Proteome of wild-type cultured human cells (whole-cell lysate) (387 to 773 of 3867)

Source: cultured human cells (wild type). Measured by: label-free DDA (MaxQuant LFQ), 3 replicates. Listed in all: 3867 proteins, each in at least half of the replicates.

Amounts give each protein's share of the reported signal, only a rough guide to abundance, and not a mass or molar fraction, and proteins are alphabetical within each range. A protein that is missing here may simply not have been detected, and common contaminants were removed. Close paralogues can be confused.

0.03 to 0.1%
* ACADM – Medium-chain specific acyl-CoA dehydrogenase, mitochondrial
* ACADVL – Very long-chain specific acyl-CoA dehydrogenase, mitochondrial
* ACAT2 – Acetyl-CoA acetyltransferase, cytosolic
* ACLY – ATP-citrate synthase
* ACSL3 – Fatty acid CoA ligase Acsl3
* AGPS – Alkyldihydroxyacetonephosphate synthase, peroxisomal
* ALDH2 – Aldehyde dehydrogenase, mitochondrial
* ALDH7A1 – Alpha-aminoadipic semialdehyde dehydrogenase
* APMAP – Adipocyte plasma membrane-associated protein
* ARHGDIA – Rho GDP-dissociation inhibitor 1
* ATP5PF – ATP synthase peripheral stalk subunit F6, mitochondrial
* CADM1 – Cell adhesion molecule 1
* CAND1 – Cullin-associated NEDD8-dissociated protein 1
* CAPZA1 – F-actin-capping protein subunit alpha-1
* CHMP4B – Charged multivesicular body protein 4b
* CHTOP – Chromatin target of PRMT1 protein
* CKMT1A – Creatine kinase U-type, mitochondrial
* CLIC1 – Chloride intracellular channel protein 1
* CLPP – ATP-dependent Clp protease proteolytic subunit, mitochondrial
* CNP – 2',3'-cyclic-nucleotide 3'-phosphodiesterase
* CNPY2 – Protein canopy homolog 2
* COA6 – Cytochrome c oxidase assembly factor 6 homolog
* COX6A1 – Cytochrome c oxidase subunit 6A1, mitochondrial
* CPNE3 – Copine-3
* CPSF1 – Cleavage and polyadenylation specificity factor subunit 1
* CTSD – Cathepsin D
* CYC1 – Cytochrome c1, heme protein, mitochondrial
* CYCS – Cytochrome c
* DARS2 – Aspartate--tRNA ligase, mitochondrial
* DAZAP1 – DAZ-associated protein 1
* DDB1 – DNA damage-binding protein 1
* DDRGK1 – DDRGK domain-containing protein 1
* DDX18 – ATP-dependent RNA helicase DDX18
* DDX5 – Probable ATP-dependent RNA helicase DDX5
* ECH1 – Delta(3,5)-Delta(2,4)-dienoyl-CoA isomerase, mitochondrial
* EEF1B2 – Elongation factor 1-beta
* EFTUD2 – 116 kDa U5 small nuclear ribonucleoprotein component
* EIF1 – Eukaryotic translation initiation factor 1
* EMC1 – ER membrane protein complex subunit 1
* EPPK1 – Epiplakin
* EPRS1 – Bifunctional glutamate/proline--tRNA ligase
* ERP29 – Endoplasmic reticulum resident protein 29
* ERP44 – Endoplasmic reticulum resident protein 44
* EZR – Ezrin
* FECH – Ferrochelatase, mitochondrial
* FLOT1 – Flotillin-1
* FLOT2 – Flotillin-2
* FUBP3 – Far upstream element-binding protein 3
* GLS – Glutaminase kidney isoform, mitochondrial
* GNL3 – Guanine nucleotide-binding protein-like 3
* GPD2 – Glycerol-3-phosphate dehydrogenase, mitochondrial
* H2AC21 – Histone H2A type 2-B
* H3C1/H3-4/H3-5 – Histone H3.1
* HADH – Hydroxyacyl-coenzyme A dehydrogenase, mitochondrial
* HINT1 – Adenosine 5'-monophosphoramidase HINT1
* HLA-A – HLA class I histocompatibility antigen, A alpha chain
* HMGB1/HMGB1P1 – High mobility group protein B1
* HMGCS1 – Hydroxymethylglutaryl-CoA synthase, cytoplasmic
* HMGN2 – Non-histone chromosomal protein HMG-17
* HNRNPF – Heterogeneous nuclear ribonucleoprotein F
* HNRNPUL1 – Heterogeneous nuclear ribonucleoprotein U-like protein 1
* HNRNPUL2 – Heterogeneous nuclear ribonucleoprotein U-like protein 2
* HP1BP3 – Heterochromatin protein 1-binding protein 3
* HSP90AB2P – Putative heat shock protein HSP 90-beta 2
* HSPA4 – Heat shock 70 kDa protein 4
* IQGAP1 – Ras GTPase-activating-like protein IQGAP1
* IRS4 – Insulin receptor substrate 4
* ISOC2 – Isochorismatase domain-containing protein 2
* LAMP1 – Lysosome-associated membrane glycoprotein 1
* LBR – Delta(14)-sterol reductase LBR
* LETM1 – Mitochondrial proton/calcium exchanger protein
* LMNB2 – Lamin-B2
* MAGOH – Protein mago nashi homolog
* MARCKSL1 – MARCKS-related protein
* MCM4 – DNA replication licensing factor MCM4
* MCM7 – DNA replication licensing factor MCM7
* MGST3 – Glutathione S-transferase 3, mitochondrial
* MICOS13 – MICOS complex subunit MIC13
* MIF – Macrophage migration inhibitory factor
* MPDU1 – Mannose-P-dolichol utilization defect 1 protein
* MRPL46 – Large ribosomal subunit protein mL46
* MRPS35 – Small ribosomal subunit protein mS35
* MTHFD2 – Bifunctional methylenetetrahydrofolate dehydrogenase/cyclohydrolase, mitochondrial
* MTX1 – Metaxin-1
* MTX2 – Metaxin-2
* MYBBP1A – Myb-binding protein 1A
* MYL12A/MYL12B – Myosin regulatory light chain 12A
* NACA – Nascent polypeptide-associated complex subunit alpha
* NCLN – BOS complex subunit NCLN
* NDUFA10 – NADH dehydrogenase [ubiquinone] 1 alpha subcomplex subunit 10, mitochondrial
* NDUFA13 – NADH dehydrogenase [ubiquinone] 1 alpha subcomplex subunit 13
* NDUFA3 – NADH dehydrogenase [ubiquinone] 1 alpha subcomplex subunit 3
* NDUFA9 – NADH dehydrogenase [ubiquinone] 1 alpha subcomplex subunit 9, mitochondrial
* NDUFB10 – NADH dehydrogenase [ubiquinone] 1 beta subcomplex subunit 10
* NDUFB9 – NADH dehydrogenase [ubiquinone] 1 beta subcomplex subunit 9
* NDUFS2 – NADH dehydrogenase [ubiquinone] iron-sulfur protein 2, mitochondrial
* NDUFS3 – NADH dehydrogenase [ubiquinone] iron-sulfur protein 3, mitochondrial
* NDUFS6 – NADH dehydrogenase [ubiquinone] iron-sulfur protein 6, mitochondrial
* NDUFS8 – NADH dehydrogenase [ubiquinone] iron-sulfur protein 8, mitochondrial
* NDUFV1 – NADH dehydrogenase [ubiquinone] flavoprotein 1, mitochondrial
* NDUFV2 – NADH dehydrogenase [ubiquinone] flavoprotein 2, mitochondrial
* NOP2 – 28S rRNA (cytosine(4447)-C(5))-methyltransferase
* NOP56 – Nucleolar protein 56
* NOP58 – Nucleolar protein 58
* NSDHL – Sterol-4-alpha-carboxylate 3-dehydrogenase, decarboxylating
* PABPC1/PABPC3 – Polyadenylate-binding protein 1
* PAICS – Bifunctional phosphoribosylaminoimidazole carboxylase/phosphoribosylaminoimidazole succinocarboxamide synthetase
* PGRMC1 – Membrane-associated progesterone receptor component 1
* PHGDH – D-3-phosphoglycerate dehydrogenase
* PLP2 – Proteolipid protein 2
* PMPCB – Mitochondrial-processing peptidase subunit beta
* PNN – Pinin
* POLDIP2 – Polymerase delta-interacting protein 2
* PPP1CC – Serine/threonine-protein phosphatase PP1-gamma catalytic subunit
* PRDX6 – Peroxiredoxin-6
* PRPF8 – Pre-mRNA-processing-splicing factor 8
* PSIP1 – PC4 and SFRS1-interacting protein
* PSMA3 – Proteasome subunit alpha type-3
* PSMA5 – Proteasome subunit alpha type-5
* PSMB2 – Proteasome subunit beta type-2
* PSMB6 – Proteasome subunit beta type-6
* PTCD3 – Small ribosomal subunit protein mS39
* PTGES3 – Prostaglandin E synthase 3
* PTMA – Prothymosin alpha
* PYCR2 – Pyrroline-5-carboxylate reductase 2
* RAB7A – Ras-related protein Rab-7a
* RAB8A – Ras-related protein Rab-8A
* RALY – RNA-binding protein Raly
* RCC1 – Regulator of chromosome condensation
* RCN1 – Reticulocalbin-1
* RPL10 – Large ribosomal subunit protein uL16
* RPL13A – Large ribosomal subunit protein uL13
* RPL24 – Large ribosomal subunit protein eL24
* RPL34 – Large ribosomal subunit protein eL34
* RPL35A – Large ribosomal subunit protein eL33
* RPL38 – Large ribosomal subunit protein eL38
* RPL9 – Large ribosomal subunit protein uL6
* RPS14 – Small ribosomal subunit protein uS11
* RPS15 – Small ribosomal subunit protein uS19
* RPS15A – Small ribosomal subunit protein uS8
* RPS17 – Small ribosomal subunit protein eS17
* RPS19 – Small ribosomal subunit protein eS19
* RPS21 – Small ribosomal subunit protein eS21
* RPS24 – Small ribosomal subunit protein eS24
* SAMM50 – Sorting and assembly machinery component 50 homolog
* SAP18 – Histone deacetylase complex subunit SAP18
* SARNP – SAP domain-containing ribonucleoprotein
* SDHB – Succinate dehydrogenase [ubiquinone] iron-sulfur subunit, mitochondrial
* SEC22B – Vesicle-trafficking protein SEC22b
* SERBP1 – SERPINE1 mRNA-binding protein 1
* SF3A3 – Splicing factor 3A subunit 3
* SFXN1 – Sideroflexin-1
* SLC1A5 – Neutral amino acid transporter B(0)
* SNRNP200 – U5 small nuclear ribonucleoprotein 200 kDa helicase
* SNRNP70 – U1 small nuclear ribonucleoprotein 70 kDa
* SNRPB/SNRPN – Small nuclear ribonucleoprotein-associated proteins B and B'
* SNRPE – Small nuclear ribonucleoprotein E
* SNRPG/SNRPGP15 – Small nuclear ribonucleoprotein G
* SPTAN1 – Spectrin alpha chain, non-erythrocytic 1
* SPTBN1 – Spectrin beta chain, non-erythrocytic 1
* SRSF10 – Serine/arginine-rich splicing factor 10
* SSBP1 – Single-stranded DNA-binding protein, mitochondrial
* SSRP1 – FACT complex subunit SSRP1
* STIP1 – Stress-induced-phosphoprotein 1
* SUB1 – Activated RNA polymerase II transcriptional coactivator p15
* SUCLG1 – Succinate--CoA ligase [ADP/GDP-forming] subunit alpha, mitochondrial
* SUPT16H – FACT complex subunit SPT16
* TAGLN2 – Transgelin-2
* TCERG1 – Transcription elongation regulator 1
* TFAM – Transcription factor A, mitochondrial
* THRAP3 – Thyroid hormone receptor-associated protein 3
* TIMM23 – Mitochondrial import inner membrane translocase subunit Tim23
* TIMM44 – Mitochondrial import inner membrane translocase subunit TIM44
* TKT – Transketolase
* TMED10 – Transmembrane emp24 domain-containing protein 10
* TOMM22 – Mitochondrial import receptor subunit TOM22 homolog
* TOP1 – DNA topoisomerase 1
* TP53 – Cellular tumor antigen p53
* TPI1 – Triosephosphate isomerase
* TPM3 – Tropomyosin alpha-3 chain
* TRMT10C – tRNA methyltransferase 10 homolog C
* TRNT1 – CCA tRNA nucleotidyltransferase 1, mitochondrial
* TSFM – Elongation factor Ts, mitochondrial
* TTN – Titin
* TUBA1A/TUBA3D/TUBA3C – Tubulin alpha-1A chain
* TUBA1C – Tubulin alpha-1C chain
* U2AF2 – Splicing factor U2AF 65 kDa subunit
* UGGT1 – UDP-glucose:glycoprotein glucosyltransferase 1
* UQCRB – Cytochrome b-c1 complex subunit 7
* UQCRFS1/UQCRFS1P1 – Cytochrome b-c1 complex subunit Rieske, mitochondrial
* VAT1 – Synaptic vesicle membrane protein VAT-1 homolog
* YWHAG – 14-3-3 protein gamma

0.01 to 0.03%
* AARS2 – Alanine--tRNA ligase, mitochondrial
* ABCD3 – ATP-binding cassette sub-family D member 3
* ACIN1 – Apoptotic chromatin condensation inducer in the nucleus
* ACOT9 – Acyl-coenzyme A thioesterase 9, mitochondrial
* ACOX1 – Peroxisomal acyl-coenzyme A oxidase 1
* ACTR3 – Actin-related protein 3
* ADAR – Double-stranded RNA-specific adenosine deaminase
* AFG3L2 – Mitochondrial inner membrane m-AAA protease component AFG3L2
* AHCY – Adenosylhomocysteinase
* ALDH1B1 – Aldehyde dehydrogenase X, mitochondrial
* ALDH5A1 – Succinate-semialdehyde dehydrogenase, mitochondrial
* ALDH9A1 – 4-trimethylaminobutyraldehyde dehydrogenase
* ANP32B – Acidic leucine-rich nuclear phosphoprotein 32 family member B
* ANXA6 – Annexin A6
* APOO – MICOS complex subunit MIC26
* ATAD1 – Outer mitochondrial transmembrane helix translocase
* ATIC – Bifunctional purine biosynthesis protein ATIC
* ATP6V1A – V-type proton ATPase catalytic subunit A
* B2M – Beta-2-microglobulin
* BAZ1B – Tyrosine-protein kinase BAZ1B
* CAPZB – F-actin-capping protein subunit beta
* CBX1 – Chromobox protein homolog 1
* CBX5 – Chromobox protein homolog 5
* CCDC47 – PAT complex subunit CCDC47
* CCDC51 – Mitochondrial potassium channel
* CENPV – Centromere protein V
* CLIC4 – Chloride intracellular channel protein 4
* CNPY3 – Protein canopy homolog 3
* CORO1C – Coronin-1C
* CPD – Carboxypeptidase D
* CPOX – Oxygen-dependent coproporphyrinogen-III oxidase, mitochondrial
* DDX1 – ATP-dependent RNA helicase DDX1
* DDX39A – ATP-dependent RNA helicase DDX39A
* DEK – Protein DEK
* DHX15 – ATP-dependent RNA helicase DHX15
* DIABLO – Diablo IAP-binding mitochondrial protein
* DKC1 – H/ACA ribonucleoprotein complex subunit DKC1
* DLST – Dihydrolipoyllysine-residue succinyltransferase component of 2-oxoglutarate dehydrogenase complex, mitochondrial
* DOCK7 – Dedicator of cytokinesis protein 7
* DYNC1H1 – Cytoplasmic dynein 1 heavy chain 1
* DYNLL1 – Dynein light chain 1, cytoplasmic
* EBNA1BP2 – Probable rRNA-processing protein EBP2
* EEF1E1 – Eukaryotic translation elongation factor 1 epsilon-1
* EIF2S1 – Eukaryotic translation initiation factor 2 subunit 1
* EIF2S3/EIF2S3B – Eukaryotic translation initiation factor 2 subunit 3
* EIF3A – Eukaryotic translation initiation factor 3 subunit A
* EIF3B – Eukaryotic translation initiation factor 3 subunit B
* EIF3D – Eukaryotic translation initiation factor 3 subunit D
* EIF3F – Eukaryotic translation initiation factor 3 subunit F
* EIF4H – Eukaryotic translation initiation factor 4H
* EMD – Emerin
* ERLIN2 – Erlin-2
* ERO1A – ERO1-like protein alpha
* ESYT1 – Extended synaptotagmin-1
* EWSR1 – RNA-binding protein EWS
* FAHD1 – Oxaloacetate tautomerase FAHD1, mitochondrial
* FDXR – NADPH:adrenodoxin oxidoreductase, mitochondrial
* FKBP4 – Peptidyl-prolyl cis-trans isomerase FKBP4
* FKBP8 – Peptidyl-prolyl cis-trans isomerase FKBP8
* FMC1/LUC7L2 – Protein FMC1 homolog
* FSCN1 – Fascin
* FTSJ3 – pre-rRNA 2'-O-ribose RNA methyltransferase FTSJ3
* GART – Trifunctional purine biosynthetic protein adenosine-3
* GNAI2 – Guanine nucleotide-binding protein G(i) subunit alpha-2
* GNG12 – Guanine nucleotide-binding protein G(I)/G(S)/G(O) subunit gamma-12
* GPX1 – Glutathione peroxidase 1
* GRPEL1 – GrpE protein homolog 1, mitochondrial
* GSTK1 – Glutathione S-transferase kappa 1
* GTF3C1 – General transcription factor 3C polypeptide 1
* GTPBP4 – GTP-binding protein 4
* HEXB – Beta-hexosaminidase subunit beta
* HK1 – Hexokinase-1
* HMGB2 – High mobility group protein B2
* HYOU1 – Hypoxia up-regulated protein 1
* IARS1 – Isoleucine--tRNA ligase, cytoplasmic
* IGF2BP2 – Insulin-like growth factor 2 mRNA-binding protein 2
* IGF2BP3 – Insulin-like growth factor 2 mRNA-binding protein 3
* IMPDH2 – Inosine-5'-monophosphate dehydrogenase 2
* INA – Alpha-internexin
* IPO5 – Importin-5
* IVD – Isovaleryl-CoA dehydrogenase, mitochondrial
* JUP – Junction plakoglobin
* KTN1 – Kinectin
* LAMTOR3 – Ragulator complex protein LAMTOR3
* LGALS3BP – Galectin-3-binding protein
* LMAN1 – Protein ERGIC-53
* LYRM7 – Complex III assembly factor LYRM7
* M6PR – Cation-dependent mannose-6-phosphate receptor
* MACROH2A2 – Core histone macro-H2A.2
* MAPRE1 – Microtubule-associated protein RP/EB family member 1
* MARCKS – Myristoylated alanine-rich C-kinase substrate
* MCM3 – DNA replication licensing factor MCM3
* MCM5 – DNA replication licensing factor MCM5
* MDH1 – Malate dehydrogenase, cytoplasmic
* MMUT – Methylmalonyl-CoA mutase, mitochondrial
* MOGS – Mannosyl-oligosaccharide glucosidase
* MRPL15 – Large ribosomal subunit protein uL15m
* MRPL28 – Large ribosomal subunit protein bL28m
* MRPL3 – Large ribosomal subunit protein uL3m
* MRPL37 – Large ribosomal subunit protein mL37
* MRPL40 – Large ribosomal subunit protein mL40
* MRPL49 – Large ribosomal subunit protein mL49
* MRPS2 – Small ribosomal subunit protein uS2m
* MRPS7 – Small ribosomal subunit protein uS7m
* MRRF – Ribosome-recycling factor, mitochondrial
* MRTO4 – mRNA turnover protein 4 homolog
* MTCH2 – Mitochondrial carrier homolog 2
* MYDGF – Myeloid-derived growth factor
* MYO1D – Unconventional myosin-Id
* MYO6 – Unconventional myosin-VI
* NAT10 – RNA cytidine acetyltransferase
* NDUFA2 – NADH dehydrogenase [ubiquinone] 1 alpha subcomplex subunit 2
* NDUFA4 – Cytochrome c oxidase subunit NDUFA4
* NDUFA7 – NADH dehydrogenase [ubiquinone] 1 alpha subcomplex subunit 7
* NDUFS4 – NADH dehydrogenase [ubiquinone] iron-sulfur protein 4, mitochondrial
* NDUFS5 – NADH dehydrogenase [ubiquinone] iron-sulfur protein 5
* NDUFS7 – NADH dehydrogenase [ubiquinone] iron-sulfur protein 7, mitochondrial
* NFU1 – NFU1 iron-sulfur cluster scaffold homolog, mitochondrial
* NGDN – Neuroguidin
* NIPSNAP2 – Protein NipSnap homolog 2
* NNT – NAD(P) transhydrogenase, mitochondrial
* NPEPPS – Puromycin-sensitive aminopeptidase
* NSF – Vesicle-fusing ATPase
* NUDT21 – Cleavage and polyadenylation specificity factor subunit 5
* NUP205 – Nuclear pore complex protein Nup205
* OLA1 – Obg-like ATPase 1
* OPA1 – Dynamin-like GTPase OPA1, mitochondrial
* OXCT1 – Succinyl-CoA:3-ketoacid coenzyme A transferase 1, mitochondrial
* P4HA2 – Prolyl 4-hydroxylase subunit alpha-2
* PABPN1/BCL2L2 – Polyadenylate-binding protein 2
* PCYOX1 – Prenylcysteine oxidase 1
* PDCD5 – Programmed cell death protein 5
* PDCD6 – Programmed cell death protein 6
* PGD – 6-phosphogluconate dehydrogenase, decarboxylating
* PNPT1 – Polyribonucleotide nucleotidyltransferase 1, mitochondrial
* POLDIP3 – Polymerase delta-interacting protein 3
* POLRMT – DNA-directed RNA polymerase, mitochondrial
* POR – NADPH--cytochrome P450 reductase
* PPP1CA – Serine/threonine-protein phosphatase PP1-alpha catalytic subunit
* PSMA4 – Proteasome subunit alpha type-4
* PSMA6 – Proteasome subunit alpha type-6
* PSMD11 – 26S proteasome non-ATPase regulatory subunit 11
* PSMD3 – 26S proteasome non-ATPase regulatory subunit 3
* PSMD6 – 26S proteasome non-ATPase regulatory subunit 6
* PTRH2 – Peptidyl-tRNA hydrolase 2, mitochondrial
* RAB14 – Ras-related protein Rab-14
* RALA – Ras-related protein Ral-A
* RANBP1 – Ran-specific GTPase-activating protein
* RBM25 – RNA-binding protein 25
* RCC2 – Protein RCC2
* RHOA – Transforming protein RhoA
* RNPS1 – RNA-binding protein with serine-rich domain 1
* RPL36 – Large ribosomal subunit protein eL36
* RPL37A – Large ribosomal subunit protein eL43
* RPS26/RPS26P11 – Small ribosomal subunit protein eS26
* RRP1B – Ribosomal RNA processing protein 1 homolog B
* RTN4 – Reticulon-4
* RUVBL1 – RuvB-like 1
* SAE1 – SUMO-activating enzyme subunit 1
* SAFB2 – Scaffold attachment factor B2
* SDF2L1 – Stromal cell-derived factor 2-like protein 1
* SEC13 – Protein SEC13 homolog
* SEC61B – Protein transport protein Sec61 subunit beta
* SF3A1 – Splicing factor 3A subunit 1
* SF3B3 – Splicing factor 3B subunit 3
* SF3B5 – Splicing factor 3B subunit 5
* SLC16A1 – Monocarboxylate transporter 1
* SLC35A4 – SLC35A4 upstream open reading frame protein
* SMC1A – Structural maintenance of chromosomes protein 1A
* SND1 – Staphylococcal nuclease domain-containing protein 1
* SRPRB – Signal recognition particle receptor subunit beta
* SSR3 – Translocon-associated protein subunit gamma
* SSR4 – Translocon-associated protein subunit delta
* STMN1 – Stathmin
* STRBP – Spermatid perinuclear RNA-binding protein
* STT3A – Dolichyl-diphosphooligosaccharide--protein glycosyltransferase subunit STT3A
* TALDO1 – Transaldolase
* TARS1 – Threonine--tRNA ligase 1, cytoplasmic
* TBRG4 – FAST kinase domain-containing protein 4
* TECR – Very-long-chain enoyl-CoA reductase
* TEX9 – Testis-expressed protein 9
* TFRC – Transferrin receptor protein 1
* TMEM205 – Transmembrane protein 205
* TMX1 – Thioredoxin-related transmembrane protein 1
* TOMM20 – Mitochondrial import receptor subunit TOM20 homolog
* TOMM6 – Mitochondrial import receptor subunit TOM6 homolog
* TOMM70 – Mitochondrial import receptor subunit TOM70
* TPR – Nucleoprotein TPR
* TRA2B – Transformer-2 protein homolog beta
* UBA2 – SUMO-activating enzyme subunit 2
* USP5 – Ubiquitin carboxyl-terminal hydrolase 5
* VAPA – Vesicle-associated membrane protein-associated protein A
* WDR43 – WD repeat-containing protein 43
* ZMPSTE24 – CAAX prenyl protease 1 homolog
* ZNF326 – DBIRD complex subunit ZNF326